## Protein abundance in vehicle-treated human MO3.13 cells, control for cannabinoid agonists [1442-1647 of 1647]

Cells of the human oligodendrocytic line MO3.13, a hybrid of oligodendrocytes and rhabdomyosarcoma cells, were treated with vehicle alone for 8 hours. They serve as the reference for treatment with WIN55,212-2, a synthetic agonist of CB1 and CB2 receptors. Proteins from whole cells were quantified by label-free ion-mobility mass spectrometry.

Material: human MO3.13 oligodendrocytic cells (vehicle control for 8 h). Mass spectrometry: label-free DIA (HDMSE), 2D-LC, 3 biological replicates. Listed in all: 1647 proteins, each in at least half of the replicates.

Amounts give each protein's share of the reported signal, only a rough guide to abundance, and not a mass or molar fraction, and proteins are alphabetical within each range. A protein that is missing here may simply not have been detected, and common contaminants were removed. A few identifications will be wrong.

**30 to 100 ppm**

| symbol | description |
| --- | --- |
| AKR7A2/AKR7A3/AKR7L | Aflatoxin B1 aldehyde reductase member 2 |
| CCDC175 | Coiled-coil domain-containing protein 175 |
| CEP135 | Centrosomal protein of 135 kDa |
| CEP250 | Centrosome-associated protein CEP250 |
| COA7 | Cytochrome c oxidase assembly factor 7 |
| CSRP1 | Cysteine and glycine-rich protein 1 |
| DCHS1 | Protocadherin-16 |
| EEF1A2 | Elongation factor 1-alpha 2 |
| EIF3K | Eukaryotic translation initiation factor 3 subunit K |
| FABP5 | Fatty acid-binding protein 5 |
| FNBP1 | Formin-binding protein 1 |
| GCC2 | GRIP and coiled-coil domain-containing protein 2 |
| GFAP | Glial fibrillary acidic protein |
| HSP90AA5P | Putative heat shock protein HSP 90-alpha A5 |
| IPO5 | Importin-5 |
| ITGAE | Integrin alpha-E |
| KANK2 | KN motif and ankyrin repeat domain-containing protein 2 |
| LAMP1 | Lysosome-associated membrane glycoprotein 1 |
| LRRK1 | Leucine-rich repeat serine/threonine-protein kinase 1 |
| MRPL28 | Large ribosomal subunit protein bL28m |
| MYO18B | Unconventional myosin-XVIIIb |
| PLS3/LCP1 | Plastin-3 |
| POLR2C | DNA-directed RNA polymerase II subunit RPB3 |
| POLR2I | DNA-directed RNA polymerase II subunit RPB9 |
| PPP1R18 | Phostensin |
| PPP3CA/PPP3CB | Protein phosphatase 3 catalytic subunit alpha |
| RAB5C | Ras-related protein Rab-5C |
| RAD21 | Double-strand-break repair protein rad21 homolog |
| RALA/RALB | Ras-related protein Ral-A |
| RBM22 | Pre-mRNA-splicing factor RBM22 |
| RNH1 | Ribonuclease inhibitor |
| SEPTIN6 | Septin-6 |
| SOD2 | Superoxide dismutase [Mn], mitochondrial |
| TRAF5 | TNF receptor-associated factor 5 |
| TXNL1 | Thioredoxin-like protein 1 |

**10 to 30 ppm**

| symbol | protein |
| --- | --- |
| AAMP | Angio-associated migratory cell protein |
| ABHD10 | Palmitoyl-protein thioesterase ABHD10, mitochondrial |
| ACADVL | Very long-chain specific acyl-CoA dehydrogenase, mitochondrial |
| ACP1 | Low molecular weight phosphotyrosine protein phosphatase |
| ANKLE1 | Ankyrin repeat and LEM domain-containing protein 1 |
| ANKRD18A | Ankyrin repeat domain-containing protein 18A |
| AP1G1 | AP-1 complex subunit gamma-1 |
| ARRB1 | Beta-arrestin-1 |
| ATP2B1/ATP2B3 | Plasma membrane calcium-transporting ATPase 1 |
| ATP2B2 | Plasma membrane calcium-transporting ATPase 2 |
| CCDC50 | Coiled-coil domain-containing protein 50 |
| CD44 | CD44 antigen |
| CHD3 | Chromodomain-helicase-DNA-binding protein 3 |
| CLIC4 | Chloride intracellular channel protein 4 |
| COL2A1 | Collagen alpha-1(II) chain |
| CYFIP2/CYFIP1 | Cytoplasmic FMR1-interacting protein 2 |
| DDX27 | Probable ATP-dependent RNA helicase DDX27 |
| DDX6 | Probable ATP-dependent RNA helicase DDX6 |
| DHODH | Dihydroorotate dehydrogenase (quinone), mitochondrial |
| DNAH2 | Dynein axonemal heavy chain 2 |
| EIF4EBP1 | Eukaryotic translation initiation factor 4E-binding protein 1 |
| EP400/MCF2 | E1A-binding protein p400 |
| EZH2 | Histone-lysine N-methyltransferase EZH2 |
| FIP1L1 | Pre-mRNA 3'-end-processing factor FIP1 |
| GALNS | N-acetylgalactosamine-6-sulfatase |
| GATB | Glutamyl-tRNA(Gln) amidotransferase subunit B, mitochondrial |
| GATC | Glutamyl-tRNA(Gln) amidotransferase subunit C, mitochondrial |
| GNL3 | Guanine nucleotide-binding protein-like 3 |
| GPX7 | Glutathione peroxidase 7 |
| GSTM2 | Glutathione S-transferase Mu 2 |
| H1-3/H1-4/H1-2/… | Histone H1.3 |
| HAT1 | Histone acetyltransferase type B catalytic subunit |
| IMPDH1 | Inosine-5'-monophosphate dehydrogenase 1 |
| IRF2BP2 | Interferon regulatory factor 2-binding protein 2 |
| KPNA6/KPNA1 | Importin subunit alpha-7 |
| LIN7A/LIN7C | Protein lin-7 homolog A |
| LMAN1 | Protein ERGIC-53 |
| LRRC59 | Leucine-rich repeat-containing protein 59 |
| MAK16 | Protein MAK16 homolog |
| MARCKSL1 | MARCKS-related protein |
| MAT2B | Methionine adenosyltransferase 2 subunit beta |
| MBNL2/MBNL1 | Muscleblind-like protein 2 |
| MFN2 | Mitofusin-2 |
| MIA3 | Transport and Golgi organization protein 1 homolog |
| MICAL3 | [F-actin]-monooxygenase MICAL3 |
| MRE11 | Double-strand break repair protein MRE11 |
| MRPL27 | Large ribosomal subunit protein bL27m |
| MTAP | S-methyl-5'-thioadenosine phosphorylase |
| NAA25 | N-alpha-acetyltransferase 25, NatB auxiliary subunit |
| NT5DC1 | 5'-nucleotidase domain-containing protein 1 |
| P3H2 | Prolyl 3-hydroxylase 2 |
| PARN | Poly(A)-specific ribonuclease PARN |
| PDAP1 | 28 kDa heat- and acid-stable phosphoprotein |
| PDRG1 | p53 and DNA damage-regulated protein 1 |
| PLIN4 | Perilipin-4 |
| PLXNB2 | Plexin-B2 |
| POLR2E | DNA-directed RNA polymerases I, II, and III subunit RPABC1 |
| PPP2R2B | Serine/threonine-protein phosphatase 2A 55 kDa regulatory subunit B beta isoform |
| PPP5C | Serine/threonine-protein phosphatase 5 |
| PRPF3 | U4/U6 small nuclear ribonucleoprotein Prp3 |
| PSPC1 | Paraspeckle component 1 |
| PTBP2 | Polypyrimidine tract-binding protein 2 |
| RAB2A | Ras-related protein Rab-2A |
| RAP1GDS1 | Rap1 GTPase-GDP dissociation stimulator 1 |
| RAPGEF2 | Rap guanine nucleotide exchange factor 2 |
| RPIA | Ribose-5-phosphate isomerase |
| SAMM50 | Sorting and assembly machinery component 50 homolog |
| SARNP | SAP domain-containing ribonucleoprotein |
| SART1 | U4/U6.U5 tri-snRNP-associated protein 1 |
| SEC13 | Protein SEC13 homolog |
| SEPTIN14 | Septin-14 |
| SGTA | Small glutamine-rich tetratricopeptide repeat-containing protein alpha |
| SNRPGP15/SNRPG | Putative small nuclear ribonucleoprotein G-like protein 15 |
| ST13P4 | Putative protein FAM10A4 |
| STRN | Striatin |
| STRN3 | Striatin-3 |
| STUB1 | E3 ubiquitin-protein ligase CHIP |
| TBC1D8B | TBC1 domain family member 8B |
| TLN2 | Talin-2 |
| TNIK | TRAF2 and NCK-interacting protein kinase |
| TOMM70 | Mitochondrial import receptor subunit TOM70 |
| TP53BP1 | TP53-binding protein 1 |
| TPPP3 | Tubulin polymerization-promoting protein family member 3 |
| TUT4 | Terminal uridylyltransferase 4 |
| UCHL5 | Ubiquitin carboxyl-terminal hydrolase isozyme L5 |
| UROD | Uroporphyrinogen decarboxylase |
| USP15 | Ubiquitin carboxyl-terminal hydrolase 15 |
| ZNF695 | Zinc finger protein 695 |

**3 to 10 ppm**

| gene | protein name |
| --- | --- |
| ARFGEF2 | Brefeldin A-inhibited guanine nucleotide-exchange protein 2 |
| ARHGEF28 | Rho guanine nucleotide exchange factor 28 |
| ATRIP | ATR-interacting protein |
| BCKDHA | 2-oxoisovalerate dehydrogenase subunit alpha, mitochondrial |
| CAMK2D | Calcium/calmodulin-dependent protein kinase type II subunit delta |
| CEP170/CEP170P1 | Centrosomal protein of 170 kDa |
| CIP2A | Protein CIP2A |
| DCK | Deoxycytidine kinase |
| DDOST | Dolichyl-diphosphooligosaccharide--protein glycosyltransferase 48 kDa subunit |
| DNAH6 | Dynein axonemal heavy chain 6 |
| GAPDHS | Glyceraldehyde-3-phosphate dehydrogenase, testis-specific |
| GNL3L | Guanine nucleotide-binding protein-like 3-like protein |
| GNPDA1/GNPDA2 | Glucosamine-6-phosphate deaminase 1 |
| IK | Protein Red |
| IST1 | IST1 homolog |
| KIF2A | Kinesin-like protein KIF2A |
| NPLOC4 | Nuclear protein localization protein 4 homolog |
| POSTN | Periostin |
| RAB7A | Ras-related protein Rab-7a |
| RBM20 | RNA-binding protein 20 |
| SNRNP40 | U5 small nuclear ribonucleoprotein 40 kDa protein |
| SNX4 | Sorting nexin-4 |
| SPTLC1 | Serine palmitoyltransferase 1 |
| TOMM34 | Mitochondrial import receptor subunit TOM34 |
| UBE2D3/UBE2D2 | Ubiquitin-conjugating enzyme E2 D3 |

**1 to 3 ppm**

| symbol | description |
| --- | --- |
| COPS5 | COP9 signalosome complex subunit 5 |
| DPF2 | Zinc finger protein ubi-d4 |
| FAM50A | Protein FAM50A |
| FKBP2 | Peptidyl-prolyl cis-trans isomerase FKBP2 |
| FOXK1 | Forkhead box protein K1 |
| GATD3 | Glutamine amidotransferase-like class 1 domain-containing protein 3, mitochondrial |
| IDE | Insulin-degrading enzyme |
| IGF2R | Cation-independent mannose-6-phosphate receptor |
| IWS1 | Protein IWS1 homolog |
| MAPK1/PDGFRB/KIT/… | Mitogen-activated protein kinase 1 |
| METAP2 | Methionine aminopeptidase 2 |
| NDUFA2 | NADH dehydrogenase [ubiquinone] 1 alpha subcomplex subunit 2 |
| NDUFA4 | Cytochrome c oxidase subunit NDUFA4 |
| OGDH | 2-oxoglutarate dehydrogenase complex component E1 |
| ORC1 | Origin recognition complex subunit 1 |
| PLXNC1 | Plexin-C1 |
| PSPH | Phosphoserine phosphatase |
| SRI | Sorcin |
| TRA2A | Transformer-2 protein homolog alpha |
| TXNDC9 | Thioredoxin domain-containing protein 9 |
| UBE2C | Ubiquitin-conjugating enzyme E2 C |
| USO1/NCAPG | General vesicular transport factor p115 |

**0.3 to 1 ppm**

| gene name | name |
| --- | --- |
| AFG2A | ATPase family gene 2 protein homolog A |
| AGPS | Alkyldihydroxyacetonephosphate synthase, peroxisomal |
| AK4 | Adenylate kinase 4, mitochondrial |
| ANKRD16 | Ankyrin repeat domain-containing protein 16 |
| ARPC5 | Actin-related protein 2/3 complex subunit 5 |
| CAMK2G | Calcium/calmodulin-dependent protein kinase type II subunit gamma |
| CASS4 | Cas scaffolding protein family member 4 |
| DHX30 | ATP-dependent RNA helicase DHX30 |
| EIF4E | Eukaryotic translation initiation factor 4E |
| EXOSC1 | Exosome complex component CSL4 |
| FKBP9 | Peptidyl-prolyl cis-trans isomerase FKBP9 |
| FSD1 | Fibronectin type III and SPRY domain-containing protein 1 |
| GPKOW | G-patch domain and KOW motifs-containing protein |
| GTSE1 | G2 and S phase-expressed protein 1 |
| HSPBP1 | Hsp70-binding protein 1 |
| MRPS18A | Large ribosomal subunit protein mL66 |
| NDUFA5 | NADH dehydrogenase [ubiquinone] 1 alpha subcomplex subunit 5 |
| NUTF2 | Nuclear transport factor 2 |
| RAB1A | Ras-related protein Rab-1A |
| SLC25A12 | Electrogenic aspartate/glutamate antiporter SLC25A12, mitochondrial |
| SMARCC2 | SWI/SNF complex subunit SMARCC2 |
| SPTBN5/LANCL2 | Spectrin beta chain, non-erythrocytic 5 |
| SRP72 | Signal recognition particle subunit SRP72 |
| USP47 | Ubiquitin carboxyl-terminal hydrolase 47 |

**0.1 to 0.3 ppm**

| symbol | protein |
| --- | --- |
| ADD1 | Alpha-adducin |
| DDAH2 | Putative hydrolase DDAH2 |
| ENY2 | Transcription and mRNA export factor ENY2 |
| FGFR3 | Fibroblast growth factor receptor 3 |
| GIGYF2 | GRB10-interacting GYF protein 2 |
| GPX4 | Phospholipid hydroperoxide glutathione peroxidase GPX4 |
| IQCJ-SCHIP1/SCHIP1 | IQCJ-SCHIP1 readthrough transcript protein |
| OSGEP | tRNA N6-adenosine threonylcarbamoyltransferase |
| UMPS | Uridine 5'-monophosphate synthase |

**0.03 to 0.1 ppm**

| gene | description |
| --- | --- |
| MAD1L1 | Mitotic spindle assembly checkpoint protein MAD1 |
| SUGT1 | Protein SGT1 homolog |

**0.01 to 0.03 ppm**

| gene | protein name |
| --- | --- |
| CDK12 | Cyclin-dependent kinase 12 |